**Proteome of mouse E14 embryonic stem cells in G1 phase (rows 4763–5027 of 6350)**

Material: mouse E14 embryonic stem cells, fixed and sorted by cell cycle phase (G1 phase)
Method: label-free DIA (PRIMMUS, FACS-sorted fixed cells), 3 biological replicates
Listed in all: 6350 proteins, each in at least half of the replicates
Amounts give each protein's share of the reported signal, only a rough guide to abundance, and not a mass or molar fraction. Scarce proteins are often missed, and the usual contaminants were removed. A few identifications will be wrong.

| Symbol | Name | Share (ppm) | Detected in |
| --- | --- | --- | --- |
| Rmnd5a | E3 ubiquitin-protein ligase RMND5A | 13 | 3/3 |
| Q3TTL0 | Uncharacterized protein C3orf38 homolog | 13 | 3/3 |
| Actn2 | Alpha-actinin-2 | 13 | 3/3 |
| Prkab1 | 5'-AMP-activated protein kinase subunit beta-1 | 13 | 3/3 |
| Mrpl35 | Large ribosomal subunit protein bL35m | 13 | 3/3 |
| Aldh1b1 | Aldehyde dehydrogenase X, mitochondrial | 13 | 3/3 |
| Spns1 | Protein spinster homolog 1 | 13 | 3/3 |
| Sorbs2 | Sorbin and SH3 domain-containing protein 2 | 13 | 3/3 |
| Igsf3 | Immunoglobulin superfamily member 3 | 13 | 3/3 |
| Ccdc51 | Mitochondrial potassium channel | 13 | 2/3 |
| Wwc2 | Protein WWC2 | 13 | 3/3 |
| Mtmr12 | Myotubularin-related protein 12 | 13 | 3/3 |
| Acd | Adrenocortical dysplasia protein | 13 | 3/3 |
| Man2a1 | Alpha-mannosidase 2 | 13 | 3/3 |
| Nfkb1 | Nuclear factor NF-kappa-B p105 subunit | 13 | 3/3 |
| Nup42 | Nucleoporin NUP42 | 13 | 3/3 |
| Rras | Ras-related protein R-Ras | 13 | 3/3 |
| Golm2 | Protein GOLM2 | 13 | 3/3 |
| Cep41 | Centrosomal protein of 41 kDa | 13 | 3/3 |
| Efhd2 | EF-hand domain-containing protein D2 | 13 | 3/3 |
| Arxes1/Arxes2 | Adipocyte-related X-chromosome expressed sequence 1 | 13 | 3/3 |
| Fech | Ferrochelatase, mitochondrial | 13 | 3/3 |
| Mprip | Myosin phosphatase Rho-interacting protein | 13 | 3/3 |
| Spty2d1 | Protein SPT2 homolog | 13 | 3/3 |
| Zcchc9 | Zinc finger CCHC domain-containing protein 9 | 13 | 3/3 |
| Prorsd1 | Prolyl-tRNA synthetase associated domain-containing protein 1 | 13 | 3/3 |
| Ammecr1 | Nuclear protein AMMECR1 | 12 | 3/3 |
| Phf10 | PHD finger protein 10 | 12 | 3/3 |
| Hsf1 | Heat shock factor protein 1 | 12 | 3/3 |
| Tbl1x | F-box-like/WD repeat-containing protein TBL1X | 12 | 3/3 |
| Pde6d | Retinal rod rhodopsin-sensitive cGMP 3',5'-cyclic phosphodiesterase subunit delta | 12 | 3/3 |
| Dph7 | Diphthine methyltransferase | 12 | 2/3 |
| Septin10 | Septin-10 | 12 | 3/3 |
| Mgmt | Methylated-DNA--protein-cysteine methyltransferase | 12 | 2/3 |
| Mboat7 | Membrane-bound acylglycerophosphatidylinositol O-acyltransferase MBOAT7 | 12 | 2/3 |
| Zc3hav1l | Zinc finger CCCH-type antiviral protein 1-like | 12 | 3/3 |
| Rap1a | Ras-related protein Rap-1A | 12 | 2/3 |
| Lipt2 | Octanoyl-[acyl-carrier-protein]:protein N-octanoyltransferase LIPT2, mitochondrial | 12 | 3/3 |
| Sbno2 | Protein strawberry notch homolog 2 | 12 | 3/3 |
| Pcbd2 | Pterin-4-alpha-carbinolamine dehydratase 2 | 12 | 3/3 |
| Mcph1 | Microcephalin | 12 | 3/3 |
| Hddc2 | 5'-deoxynucleotidase HDDC2 | 12 | 3/3 |
| Pik3c2a | Phosphatidylinositol 4-phosphate 3-kinase C2 domain-containing subunit alpha | 12 | 3/3 |
| Atp7a | Copper-transporting ATPase 1 | 12 | 3/3 |
| Gtpbp10 | GTP-binding protein 10 | 12 | 3/3 |
| Mthfsd | Methenyltetrahydrofolate synthase domain-containing protein | 12 | 3/3 |
| Klhl7 | Kelch-like protein 7 | 12 | 3/3 |
| Mettl8 | tRNA N(3)-cytidine methyltransferase METTL8, mitochondrial | 12 | 3/3 |
| Stat1 | Signal transducer and activator of transcription 1 | 12 | 3/3 |
| Snx4 | Sorting nexin-4 | 12 | 3/3 |
| Znf608 | Zinc finger protein 608 | 12 | 2/3 |
| Stx4 | Syntaxin-4 | 12 | 3/3 |
| Tcf7l1 | Transcription factor 7-like 1 | 12 | 3/3 |
| Lemd2 | LEM domain-containing protein 2 | 12 | 3/3 |
| Psen1 | Presenilin-1 | 12 | 2/3 |
| Trmt11 | tRNA (guanine(10)-N(2))-methyltransferase TRMT11 | 12 | 3/3 |
| Hint2 | Adenosine 5'-monophosphoramidase HINT2 | 12 | 3/3 |
| Zfyve19 | Abscission/NoCut checkpoint regulator | 12 | 3/3 |
| Oxr1 | Oxidation resistance protein 1 | 12 | 3/3 |
| Plpp3 | Phospholipid phosphatase 3 | 12 | 3/3 |
| Dcaf15 | DDB1- and CUL4-associated factor 15 | 12 | 3/3 |
| Prkcd | Protein kinase C delta type | 12 | 3/3 |
| Ccdc137 | Coiled-coil domain-containing protein 137 | 12 | 3/3 |
| Hexa | Beta-hexosaminidase subunit alpha | 12 | 3/3 |
| Sting1 | Stimulator of interferon genes protein | 12 | 2/3 |
| Top3a | DNA topoisomerase 3-alpha | 12 | 3/3 |
| Hsf2bp | Heat shock factor 2-binding protein | 12 | 3/3 |
| Gripap1 | GRIP1-associated protein 1 | 12 | 3/3 |
| Mios | GATOR2 complex protein MIOS | 12 | 3/3 |
| Ankrd11 | Ankyrin repeat domain-containing protein 11 | 12 | 3/3 |
| Polr1h | DNA-directed RNA polymerase I subunit RPA12 | 12 | 3/3 |
| Med19 | Mediator of RNA polymerase II transcription subunit 19 | 12 | 2/3 |
| Ranbp10 | Ran-binding protein 10 | 12 | 3/3 |
| Hmgn5 | High mobility group nucleosome-binding domain-containing protein 5 | 12 | 3/3 |
| Usp42 | Ubiquitin carboxyl-terminal hydrolase 42 | 12 | 3/3 |
| Cntrob | Centrobin | 12 | 3/3 |
| Adnp2 | Activity-dependent neuroprotector homeobox protein 2 | 12 | 3/3 |
| Sp1 | Transcription factor Sp1 | 12 | 3/3 |
| Coq4 | Ubiquinone biosynthesis protein COQ4 homolog, mitochondrial | 12 | 3/3 |
| Dpy19l1 | Protein C-mannosyl-transferase DPY19L1 | 12 | 3/3 |
| Ulk3 | Serine/threonine-protein kinase ULK3 | 12 | 2/3 |
| Cbx2 | Chromobox protein homolog 2 | 12 | 3/3 |
| Cnpy3 | Protein canopy homolog 3 | 12 | 3/3 |
| Slc39a4 | Zinc transporter ZIP4 | 12 | 3/3 |
| Epb41l4a | Band 4.1-like protein 4A | 12 | 2/3 |
| Mlst8 | Target of rapamycin complex subunit LST8 | 12 | 3/3 |
| Cdc37l1 | Hsp90 co-chaperone Cdc37-like 1 | 12 | 3/3 |
| Eif4g3 | Eukaryotic translation initiation factor 4 gamma 3 | 12 | 3/3 |
| Dsn1 | Kinetochore-associated protein DSN1 homolog | 12 | 3/3 |
| Tbk1 | Serine/threonine-protein kinase TBK1 | 12 | 3/3 |
| Atg5 | Autophagy protein 5 | 12 | 3/3 |
| Mageb16 | Melanoma-associated antigen B16 | 12 | 3/3 |
| Q5XFZ0 | UPF0711 protein C18orf21 homolog | 12 | 3/3 |
| Ube3b | Ubiquitin-protein ligase E3B | 12 | 3/3 |
| Rhbdf2 | Inactive rhomboid protein 2 | 12 | 3/3 |
| Xpa | DNA repair protein complementing XP-A cells homolog | 12 | 3/3 |
| Phf8 | Histone lysine demethylase PHF8 | 12 | 3/3 |
| Gpatch11 | G patch domain-containing protein 11 | 12 | 3/3 |
| Mkln1 | Muskelin | 12 | 3/3 |
| Edem3 | ER degradation-enhancing alpha-mannosidase-like protein 3 | 12 | 3/3 |
| Clk2 | Dual specificity protein kinase CLK2 | 12 | 2/3 |
| Exoc6b | Exocyst complex component 6B | 12 | 3/3 |
| Hdhd2 | Haloacid dehalogenase-like hydrolase domain-containing protein 2 | 12 | 3/3 |
| Tspo | Translocator protein | 12 | 2/3 |
| Znf771 | Zinc finger protein 771 | 12 | 3/3 |
| Gspt2 | Eukaryotic peptide chain release factor GTP-binding subunit ERF3B | 12 | 3/3 |
| P3h4 | Endoplasmic reticulum protein SC65 | 12 | 2/3 |
| Tmco6 | Transmembrane and coiled-coil domain-containing protein 6 | 12 | 3/3 |
| Piezo1 | Piezo-type mechanosensitive ion channel component 1 | 12 | 3/3 |
| Pclaf | PCNA-associated factor | 12 | 2/3 |
| Epc2 | Enhancer of polycomb homolog 2 | 12 | 3/3 |
| Rnpc3 | RNA-binding region-containing protein 3 | 12 | 3/3 |
| Wbp4 | WW domain-binding protein 4 | 12 | 3/3 |
| Vps13a | Intermembrane lipid transfer protein VPS13A | 12 | 3/3 |
| Ksr1 | Kinase suppressor of Ras 1 | 12 | 3/3 |
| Tent2 | Poly(A) RNA polymerase GLD2 | 12 | 3/3 |
| Tbc1d22a | TBC1 domain family member 22A | 12 | 3/3 |
| Camlg | Guided entry of tail-anchored proteins factor CAMLG | 12 | 3/3 |
| Bora | Protein aurora borealis | 12 | 3/3 |
| Kirrel1 | Kin of IRRE-like protein 1 | 12 | 3/3 |
| Ube4a | Ubiquitin conjugation factor E4 A | 12 | 3/3 |
| Mettl6 | tRNA N(3)-cytidine methyltransferase METTL6 | 12 | 3/3 |
| Kmt5a | N-lysine methyltransferase KMT5A | 12 | 3/3 |
| Dnajc15 | DnaJ homolog subfamily C member 15 | 12 | 2/3 |
| Znf185 | Zinc finger protein 185 | 12 | 3/3 |
| Syvn1 | E3 ubiquitin-protein ligase synoviolin | 12 | 3/3 |
| Polg | DNA polymerase subunit gamma-1 | 12 | 3/3 |
| Edrf1 | Erythroid differentiation-related factor 1 | 12 | 3/3 |
| Znf592 | Zinc finger protein 592 | 12 | 3/3 |
| Frmd4a | FERM domain-containing protein 4A | 12 | 3/3 |
| Depdc7 | DEP domain-containing protein 7 | 12 | 3/3 |
| Mtfp1 | Mitochondrial fission process protein 1 | 12 | 3/3 |
| Hook3 | Protein Hook homolog 3 | 12 | 2/3 |
| Plcl2 | Inactive phospholipase C-like protein 2 | 12 | 2/3 |
| Rc3h1 | Roquin-1 | 12 | 3/3 |
| Q9D7E4 | UPF0449 protein C19orf25 homolog | 12 | 3/3 |
| Dhx32 | Putative pre-mRNA-splicing factor ATP-dependent RNA helicase DHX32 | 12 | 3/3 |
| Bex4 | Protein BEX4 | 12 | 3/3 |
| Rabepk | Rab9 effector protein with kelch motifs | 12 | 2/3 |
| Chd7 | Chromodomain-helicase-DNA-binding protein 7 | 12 | 3/3 |
| Nanog | Homeobox protein NANOG | 12 | 3/3 |
| Sec11c | Signal peptidase complex catalytic subunit SEC11C | 12 | 3/3 |
| Foxr1 | Forkhead box protein R1 | 12 | 3/3 |
| Znfx1 | NFX1-type zinc finger-containing protein 1 | 12 | 3/3 |
| Med20 | Mediator of RNA polymerase II transcription subunit 20 | 12 | 2/3 |
| Acox1 | Peroxisomal acyl-coenzyme A oxidase 1 | 12 | 3/3 |
| Selenos | Selenoprotein S | 12 | 3/3 |
| Tprg1l | Tumor protein p63-regulated gene 1-like protein | 12 | 3/3 |
| Pard3 | Partitioning defective 3 homolog | 12 | 3/3 |
| Arhgap12 | Rho GTPase-activating protein 12 | 12 | 3/3 |
| Nanp | N-acylneuraminate-9-phosphatase | 12 | 3/3 |
| Spg7 | Mitochondrial inner membrane m-AAA protease component paraplegin | 12 | 3/3 |
| Farp1 | FERM, ARHGEF and pleckstrin domain-containing protein 1 | 12 | 3/3 |
| Eurl | Protein EURL homolog | 12 | 3/3 |
| Recql4 | ATP-dependent DNA helicase Q4 | 12 | 3/3 |
| Itpr1 | Inositol 1,4,5-trisphosphate-gated calcium channel ITPR1 | 12 | 3/3 |
| Trim26 | Tripartite motif-containing protein 26 | 12 | 3/3 |
| Gba1 | Lysosomal acid glucosylceramidase | 12 | 3/3 |
| Ankrd13a | Ankyrin repeat domain-containing protein 13A | 12 | 3/3 |
| Zhx1 | Zinc fingers and homeoboxes protein 1 | 12 | 2/3 |
| Slc38a10 | Solute carrier family 38 member 10 | 12 | 3/3 |
| Btrc | F-box/WD repeat-containing protein 1A | 12 | 3/3 |
| Stat2 | Signal transducer and activator of transcription 2 | 12 | 3/3 |
| Klf4 | Krueppel-like factor 4 | 12 | 3/3 |
| Cbs | Cystathionine beta-synthase | 12 | 3/3 |
| Pdzd8 | PDZ domain-containing protein 8 | 12 | 3/3 |
| Fhod1 | FH1/FH2 domain-containing protein 1 | 12 | 3/3 |
| Sike1 | Suppressor of IKBKE 1 | 12 | 3/3 |
| Cuedc2 | CUE domain-containing protein 2 | 11 | 3/3 |
| Usf1 | Upstream stimulatory factor 1 | 11 | 2/3 |
| Mief1 | Mitochondrial dynamics protein MID51 | 11 | 2/3 |
| Pla2g6 | 85/88 kDa calcium-independent phospholipase A2 | 11 | 3/3 |
| Ptpn14 | Tyrosine-protein phosphatase non-receptor type 14 | 11 | 3/3 |
| Alkbh7 | Alpha-ketoglutarate-dependent dioxygenase alkB homolog 7, mitochondrial | 11 | 3/3 |
| Mnt | Max-binding protein MNT | 11 | 3/3 |
| Trim2 | Tripartite motif-containing protein 2 | 11 | 3/3 |
| Taf3 | Transcription initiation factor TFIID subunit 3 | 11 | 3/3 |
| Caprin2 | Caprin-2 | 11 | 3/3 |
| Myo7a | Unconventional myosin-VIIa | 11 | 2/3 |
| Mfn2 | Mitofusin-2 | 11 | 3/3 |
| Ddx4 | ATP-dependent RNA helicase DDX4 | 11 | 3/3 |
| Tst | Thiosulfate sulfurtransferase | 11 | 3/3 |
| Ralgapb | Ral GTPase-activating protein subunit beta | 11 | 3/3 |
| Rsbn1 | Lysine-specific demethylase 9 | 11 | 3/3 |
| Sec61a2 | Protein transport protein Sec61 subunit alpha isoform 2 | 11 | 3/3 |
| Lmf1 | Lipase maturation factor 1 | 11 | 3/3 |
| Ubr3 | E3 ubiquitin-protein ligase UBR3 | 11 | 3/3 |
| Oip5 | Protein Mis18-beta | 11 | 3/3 |
| Spg11 | Spatacsin | 11 | 3/3 |
| Mrtfa | Myocardin-related transcription factor A | 11 | 3/3 |
| Coro2b | Coronin-2B | 11 | 3/3 |
| Ccdc59 | Thyroid transcription factor 1-associated protein 26 | 11 | 3/3 |
| Gtf2ird1 | General transcription factor II-I repeat domain-containing protein 1 | 11 | 3/3 |
| Fuca1 | Tissue alpha-L-fucosidase | 11 | 3/3 |
| Mcrs1 | Microspherule protein 1 | 11 | 3/3 |
| Uba1y | Ubiquitin-like modifier-activating enzyme 1 Y | 11 | 3/3 |
| Cnnm3 | Metal transporter CNNM3 | 11 | 3/3 |
| Aup1 | Lipid droplet-regulating VLDL assembly factor AUP1 | 11 | 2/3 |
| Inpp5f | Phosphatidylinositide phosphatase SAC2 | 11 | 3/3 |
| Inip | SOSS complex subunit C | 11 | 2/3 |
| Hpdl | 4-hydroxyphenylpyruvate dioxygenase-like protein | 11 | 3/3 |
| Zswim1 | Zinc finger SWIM domain-containing protein 1 | 11 | 3/3 |
| Zbtb11 | Zinc finger and BTB domain-containing protein 11 | 11 | 3/3 |
| Golt1b | Vesicle transport protein GOT1B | 11 | 3/3 |
| Med14 | Mediator of RNA polymerase II transcription subunit 14 | 11 | 3/3 |
| Acss2 | Acetyl-coenzyme A synthetase, cytoplasmic | 11 | 3/3 |
| Eaf1 | ELL-associated factor 1 | 11 | 2/3 |
| Inf2 | Inverted formin-2 | 11 | 3/3 |
| Bst2 | Bone marrow stromal antigen 2 | 11 | 3/3 |
| Pik3cd | Phosphatidylinositol 4,5-bisphosphate 3-kinase catalytic subunit delta isoform | 11 | 2/3 |
| Timm21 | Mitochondrial import inner membrane translocase subunit Tim21 | 11 | 3/3 |
| Erlec1 | Endoplasmic reticulum lectin 1 | 11 | 3/3 |
| Snapc2 | snRNA-activating protein complex subunit 2 | 11 | 3/3 |
| Selenot | Thioredoxin reductase-like selenoprotein T | 11 | 2/3 |
| Clk1 | Dual specificity protein kinase CLK1 | 11 | 3/3 |
| Rere | Arginine-glutamic acid dipeptide repeats protein | 11 | 3/3 |
| Rlim | E3 ubiquitin-protein ligase RLIM | 11 | 3/3 |
| Xxylt1 | Xyloside xylosyltransferase 1 | 11 | 3/3 |
| Mfge8 | Lactadherin | 11 | 2/3 |
| Gkap1 | G kinase-anchoring protein 1 | 11 | 3/3 |
| Mterf3 | Transcription termination factor 3, mitochondrial | 11 | 3/3 |
| Ccdc88c | Protein Daple | 11 | 3/3 |
| Ehd3 | EH domain-containing protein 3 | 11 | 2/3 |
| Plxnb2 | Plexin-B2 | 11 | 3/3 |
| Arhgap8 | Rho GTPase-activating protein 8 | 11 | 3/3 |
| Ube2f | NEDD8-conjugating enzyme UBE2F | 11 | 3/3 |
| Fam118a | Protein FAM118A | 11 | 3/3 |
| Anxa5 | Annexin A5 | 11 | 2/3 |
| Mxra7 | Matrix-remodeling-associated protein 7 | 11 | 3/3 |
| Evi5 | Ecotropic viral integration site 5 protein | 11 | 3/3 |
| Ift56 | Intraflagellar transport protein 56 | 11 | 2/3 |
| Fam168a | Protein FAM168A | 11 | 3/3 |
| Casp7 | Caspase-7 | 11 | 3/3 |
| Npat | Protein NPAT | 11 | 3/3 |
| Mau2 | MAU2 chromatid cohesion factor homolog | 11 | 3/3 |
| Styxl2 | Serine/threonine/tyrosine-interacting-like protein 2 | 11 | 3/3 |
| Naprt | Nicotinate phosphoribosyltransferase | 11 | 2/3 |
| Prkx | cAMP-dependent protein kinase catalytic subunit PRKX | 11 | 2/3 |
| Cep170 | Centrosomal protein of 170 kDa | 11 | 3/3 |
| Steap1 | STEAP1 protein | 11 | 3/3 |
| Cenpx | Centromere protein X | 11 | 3/3 |
| Ext2 | Exostosin-2 | 11 | 3/3 |
| Zfp64 | Zinc finger protein 64 | 11 | 2/3 |
| Klf10 | Krueppel-like factor 10 | 11 | 3/3 |
| Pik3r1 | Phosphatidylinositol 3-kinase regulatory subunit alpha | 11 | 3/3 |
| Stxbp3 | Syntaxin-binding protein 3 | 11 | 3/3 |
| Palm | Paralemmin-1 | 11 | 3/3 |
| Fhip1b | FHF complex subunit HOOK-interacting protein 1B | 11 | 3/3 |
| Flcn | Folliculin | 11 | 3/3 |
| Arhgap11a | Rho GTPase-activating protein 11A | 11 | 3/3 |
| Uqcc1 | Ubiquinol-cytochrome c reductase complex assembly factor 1 | 11 | 3/3 |
| Zcchc2 | Zinc finger CCHC domain-containing protein 2 | 11 | 3/3 |
| Eri3 | ERI1 exoribonuclease 3 | 11 | 2/3 |
| Usf2 | Upstream stimulatory factor 2 | 11 | 2/3 |
| Kif14 | Kinesin-like protein KIF14 | 11 | 3/3 |
| Fem1b | Protein fem-1 homolog B | 11 | 3/3 |
| Znhit1 | Zinc finger HIT domain-containing protein 1 | 11 | 3/3 |
| H6pd | GDH/6PGL endoplasmic bifunctional protein | 11 | 3/3 |
| Taf1a | TATA box-binding protein-associated factor RNA polymerase I subunit A | 11 | 3/3 |
| Gopc | Golgi-associated PDZ and coiled-coil motif-containing protein | 11 | 3/3 |
| Ndor1 | NADPH-dependent diflavin oxidoreductase 1 | 11 | 3/3 |
| Terf2 | Telomeric repeat-binding factor 2 | 11 | 3/3 |
| N4bp2l2 | NEDD4-binding protein 2-like 2 | 11 | 3/3 |
| Kdm1b | Lysine-specific histone demethylase 1B | 11 | 3/3 |
| Znf511 | Zinc finger protein 511 | 11 | 2/3 |